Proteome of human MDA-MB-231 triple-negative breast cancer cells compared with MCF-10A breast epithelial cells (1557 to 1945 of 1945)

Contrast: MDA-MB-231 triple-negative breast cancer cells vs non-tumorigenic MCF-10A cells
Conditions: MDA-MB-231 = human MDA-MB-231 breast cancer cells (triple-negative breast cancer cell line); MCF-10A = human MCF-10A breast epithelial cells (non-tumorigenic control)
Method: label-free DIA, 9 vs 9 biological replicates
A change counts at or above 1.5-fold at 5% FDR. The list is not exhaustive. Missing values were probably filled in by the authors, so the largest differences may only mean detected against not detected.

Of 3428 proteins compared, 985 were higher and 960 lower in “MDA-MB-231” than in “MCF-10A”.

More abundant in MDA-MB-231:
DCTN1: 1.8-fold; UBR7: 1.8-fold; TBCA: 1.8-fold; EFHD2: 1.8-fold; LNPK: 1.8-fold; ARF4: 1.8-fold; LARP4B: 1.8-fold; EHD4: 1.8-fold; COASY: 1.8-fold; ESYT2: 1.8-fold; ARFGEF1: 1.8-fold; GOLGA2: 1.8-fold; FZD7: 1.8-fold; POFUT1: 1.8-fold; FLNB: 1.8-fold; FTL: 1.8-fold; ARHGDIA: 1.8-fold; SSU72: 1.8-fold; DHX30: 1.8-fold; DDX24: 1.8-fold; SEPHS1: 1.7-fold; NELFE: 1.7-fold; TRAPPC3: 1.7-fold; PFKL: 1.7-fold; PICALM: 1.7-fold; NUMA1: 1.7-fold; RRBP1: 1.7-fold.
UBL7: 1.7-fold; PRRC2A: 1.7-fold; SMC3: 1.7-fold; PFKP: 1.7-fold; UBXN1: 1.7-fold; NT5E: 1.7-fold; SRPRA: 1.7-fold; PTTG1IP: 1.7-fold; EIF4H: 1.7-fold; ZNF326: 1.7-fold; APPL1: 1.7-fold; CALM1/CALM2/CALM3: 1.7-fold; USP39: 1.7-fold; PDCL3: 1.7-fold; G3BP2: 1.7-fold; ARPC5L: 1.7-fold; SEC24D: 1.7-fold; TUBB3: 1.7-fold; PRPS1: 1.7-fold; YLPM1: 1.7-fold; PPM1A: 1.7-fold; PDS5A: 1.7-fold; CSTF1: 1.7-fold; CAPRIN1: 1.7-fold; NHERF1: 1.7-fold; RACGAP1: 1.7-fold; EHD2: 1.7-fold.
CSE1L: 1.7-fold; EIF3M: 1.7-fold; RAB5C: 1.7-fold; MSN: 1.7-fold; PLIN3: 1.7-fold; RAB1B: 1.7-fold; RSU1: 1.7-fold; PSPC1: 1.7-fold; RALY: 1.7-fold; CAST: 1.7-fold; CAPN1: 1.7-fold; IRF3: 1.7-fold; TNPO2: 1.7-fold; STMN3: 1.7-fold; CAPNS1: 1.7-fold; ZFR: 1.7-fold; CSRP2: 1.7-fold; PUM1: 1.7-fold; CIRBP: 1.7-fold; UBE2E3: 1.7-fold; GSTO1: 1.7-fold; PPIE: 1.7-fold; SPTBN1: 1.7-fold; DLG1: 1.7-fold; DCTD: 1.7-fold; TRIM25: 1.7-fold; ASNS: 1.7-fold.
ANXA5: 1.7-fold; RRAS2: 1.7-fold; UCKL1: 1.6-fold; U2SURP: 1.6-fold; CNN2: 1.6-fold; NCBP2: 1.6-fold; RAE1: 1.6-fold; DNAJC7: 1.6-fold; PRKACA: 1.6-fold; LPCAT1: 1.6-fold; PPP3R1: 1.6-fold; MOB4: 1.6-fold; RAD23A: 1.6-fold; CHAMP1: 1.6-fold; NUDCD3: 1.6-fold; SLC25A24: 1.6-fold; TXLNA: 1.6-fold; RPA3: 1.6-fold; NPEPPS: 1.6-fold; CYFIP1: 1.6-fold; CCDC6: 1.6-fold; NEDD4: 1.6-fold; TMPO: 1.6-fold; BLVRB: 1.6-fold; DIP2B: 1.6-fold; VPS53: 1.6-fold; RPS6KA4: 1.6-fold.
CC2D1A: 1.6-fold; FLNA: 1.6-fold; SNX9: 1.6-fold; PAF1: 1.6-fold; HK2: 1.6-fold; DNAAF5: 1.6-fold; ACTR1A: 1.6-fold; TSG101: 1.6-fold; KPNA2: 1.6-fold; TEX264: 1.6-fold; POGZ: 1.6-fold; DDX5: 1.6-fold; ARCN1: 1.6-fold; NSF: 1.6-fold; IPO7: 1.6-fold; ACSL4: 1.6-fold; MVP: 1.6-fold; CRK: 1.6-fold; SYMPK: 1.6-fold; TUBA1A: 1.6-fold; CDC73: 1.6-fold; RBM12: 1.6-fold; EIF6: 1.6-fold; NOTCH2: 1.6-fold; SYNGR2: 1.6-fold; CALU: 1.6-fold; SPAG9: 1.6-fold.
AFG2A: 1.6-fold; LACTB: 1.6-fold; LAMC1: 1.6-fold; TALDO1: 1.6-fold; STX12: 1.6-fold; INF2: 1.6-fold; DNAJA1: 1.6-fold; CNP: 1.6-fold; CAP1: 1.6-fold; PSMB8: 1.6-fold; RPA2: 1.6-fold; PFDN6: 1.6-fold; ACTR10: 1.6-fold; NUDT5: 1.6-fold; SCCPDH: 1.6-fold; TPM4: 1.6-fold; ACTL6A: 1.6-fold; WDFY1: 1.6-fold; MSH6: 1.6-fold; PAXX: 1.6-fold; CKAP5: 1.6-fold; EML4: 1.6-fold; NUP62: 1.6-fold; ISY1: 1.6-fold; HERC4: 1.6-fold; WASF2: 1.5-fold; EEF1A1: 1.5-fold.
RFC1: 1.5-fold; SCP2: 1.5-fold; CBFB: 1.5-fold; IDH2: 1.5-fold; SMG9: 1.5-fold; PCBD1: 1.5-fold; STRN4: 1.5-fold; CD44: 1.5-fold; NUP214: 1.5-fold; PSMA2: 1.5-fold; EIF2B4: 1.5-fold; LIMD1: 1.5-fold; PGK1: 1.5-fold; SMC1A: 1.5-fold; NSFL1C: 1.5-fold; UGDH: 1.5-fold; TBC1D15: 1.5-fold; EEF1A2: 1.5-fold; TUBA4A: 1.5-fold; CCDC124: 1.5-fold; PPP4C: 1.5-fold; VCP: 1.5-fold; MTA3: 1.5-fold; RCN1: 1.5-fold; GNA13: 1.5-fold; PRRC2C: 1.5-fold; DCTN4: 1.5-fold.
SPTAN1: 1.5-fold; PGM3: 1.5-fold; MTCH1: 1.5-fold; GMPPB: 1.5-fold; COPS6: 1.5-fold; SUPT5H: 1.5-fold; MSH2: 1.5-fold; RNMT: 1.5-fold; MTPN: 1.5-fold; DCUN1D5: 1.5-fold; CHMP1A: 1.5-fold; AGRN: 1.5-fold; UCHL3: 1.5-fold; RHOA: 1.5-fold; PAWR: 1.5-fold; SUMO2: 1.5-fold; ALYREF: 1.5-fold; CLIC4: 1.5-fold.

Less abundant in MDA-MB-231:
ERLIN2: 1.8-fold; LSR: 1.8-fold; HMGB1: 1.8-fold; MDC1: 1.7-fold; SSR4: 1.7-fold; NUCB1: 1.7-fold; COX7A2: 1.7-fold; TBL3: 1.7-fold; PLOD3: 1.7-fold; CUL3: 1.7-fold; RRP1: 1.7-fold.
ATP2B4: 1.7-fold; STXBP3: 1.7-fold; PGRMC1: 1.7-fold; RPL15: 1.7-fold; IPO9: 1.7-fold; CCDC47: 1.7-fold; NIP7: 1.7-fold; POTEF: 1.7-fold; ATP2A2: 1.7-fold; SORD: 1.7-fold; ARL1: 1.7-fold.
SCRIB: 1.7-fold; UBTF: 1.7-fold; ZNF207: 1.7-fold; KYAT3: 1.7-fold; RRS1: 1.7-fold; VPS13C: 1.7-fold; WDR77: 1.7-fold; RPL37: 1.7-fold; FARSA: 1.7-fold; WDR12: 1.7-fold; MTCH2: 1.7-fold.
AP1G1: 1.7-fold; RPL14: 1.7-fold; SIPA1: 1.7-fold; SLC25A22: 1.7-fold; IMMT: 1.7-fold; CLU: 1.7-fold; MACROH2A1: 1.7-fold; CYCS: 1.7-fold; SF3B5: 1.7-fold; MIA2: 1.7-fold; MRPS26: 1.7-fold.
CAND1: 1.7-fold; ANXA2: 1.7-fold; H1-10: 1.7-fold; RPL18A: 1.7-fold; CYB5R3: 1.7-fold; TMED2: 1.7-fold; BROX: 1.7-fold; DDX27: 1.7-fold; LTA4H: 1.7-fold; H3-3A: 1.7-fold; MYBBP1A: 1.7-fold.
TOMM70: 1.7-fold; LDHB: 1.7-fold; RPS23: 1.7-fold; TFAM: 1.7-fold; RPL13A: 1.7-fold; PPP2R2A: 1.7-fold; RPL18: 1.7-fold; THBS2: 1.7-fold; TTLL12: 1.7-fold; ESD: 1.7-fold; SMARCE1: 1.7-fold.
AASS: 1.7-fold; AATF: 1.7-fold; TOP1: 1.7-fold; CDK5RAP3: 1.7-fold; NOLC1: 1.7-fold; LAMP1: 1.6-fold; RPL8: 1.6-fold; SEC62: 1.6-fold; GPX4: 1.6-fold; RPLP2: 1.6-fold; DNPEP: 1.6-fold.
DNTTIP2: 1.6-fold; LBR: 1.6-fold; RPS15: 1.6-fold; PSIP1: 1.6-fold; DERL1: 1.6-fold; CSRP1: 1.6-fold; HSPA4L: 1.6-fold; RPL6: 1.6-fold; FOXRED1: 1.6-fold; IFI16: 1.6-fold; RAB3D: 1.6-fold.
LONP1: 1.6-fold; NCSTN: 1.6-fold; CSNK1A1: 1.6-fold; TMED5: 1.6-fold; CD70: 1.6-fold; SACM1L: 1.6-fold; KGD4: 1.6-fold; RPS29: 1.6-fold; ITPR3: 1.6-fold; RPL7: 1.6-fold; ATP6V1G1: 1.6-fold.
PDIA4: 1.6-fold; CBS: 1.6-fold; DDRGK1: 1.6-fold; MT2A: 1.6-fold; LRWD1: 1.6-fold; SNRPGP15/SNRPG: 1.6-fold; RPL3: 1.6-fold; ALDH18A1: 1.6-fold; RPL7A: 1.6-fold; RPL4: 1.6-fold; NIT2: 1.6-fold.
SYNC: 1.6-fold; HNRNPAB: 1.6-fold; GTPBP4: 1.6-fold; H2AX: 1.6-fold; PA2G4: 1.6-fold; UGP2: 1.6-fold; ERO1A: 1.6-fold; TM9SF2: 1.6-fold; RPL28: 1.6-fold; AKR1C3: 1.6-fold; UBA5: 1.6-fold.
MYH10: 1.6-fold; RHOT2: 1.6-fold; ACAA1: 1.6-fold; NCOR1: 1.6-fold; RPL37A: 1.6-fold; XRCC6: 1.6-fold; COL4A2: 1.6-fold; RPL11: 1.6-fold; SSR1: 1.6-fold; SAE1: 1.6-fold; RPS4X: 1.6-fold.
PRDX6: 1.6-fold; RPL21: 1.6-fold; RPL23A: 1.6-fold; RPL34: 1.6-fold; RPL30: 1.6-fold; ACP1: 1.6-fold; RPL10A: 1.6-fold; ERLIN1: 1.5-fold; CDK9: 1.5-fold; RTCB: 1.5-fold; RPL12: 1.5-fold.
PHF5A: 1.5-fold; PARK7: 1.5-fold; OCIAD1: 1.5-fold; SCD: 1.5-fold; RO60: 1.5-fold; UMPS: 1.5-fold; ATP6V0D1: 1.5-fold; CCT6A: 1.5-fold; GALNT2: 1.5-fold; ANKFY1: 1.5-fold; FABP5: 1.5-fold.
HNRNPA3: 1.5-fold; SAR1B: 1.5-fold; TIMM44: 1.5-fold; USP7: 1.5-fold; PES1: 1.5-fold; UFM1: 1.5-fold; SUB1: 1.5-fold; PWP2: 1.5-fold; RPSA: 1.5-fold; ATP6V1B2: 1.5-fold; GNG12: 1.5-fold.
RPL27: 1.5-fold; DPM3: 1.5-fold; AK4: 1.5-fold; XRCC5: 1.5-fold; RAB13: 1.5-fold; RPS3: 1.5-fold; PRMT5: 1.5-fold; REEP5: 1.5-fold; ACAD8: 1.5-fold; HSPA4: 1.5-fold; GSTK1: 1.5-fold.
MT-CO2: 1.5-fold; PCYOX1: 1.5-fold; RPL31: 1.5-fold; RPS2: 1.5-fold; WDR33: 1.5-fold; RPS15A: 1.5-fold.